**Rv1628c Conserved protein, Mycobacterium tuberculosis [O06145]**

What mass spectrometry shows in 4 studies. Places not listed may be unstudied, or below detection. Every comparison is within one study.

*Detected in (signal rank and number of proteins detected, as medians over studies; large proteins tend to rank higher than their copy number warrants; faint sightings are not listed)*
cultured cells; no. 1300 of 2300 (4 studies, 690 to 1500)

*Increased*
cell lysate of Mycobacterium tuberculosis clinical isolate S169 cultures; acid stress pH 4.5 vs pH 6.5: 1.5x (n=3)

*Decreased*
Mycobacterium tuberculosis H37Rv cultures in Sauton's medium; zinc-limited vs zinc-replete medium: 6.4x (n=3)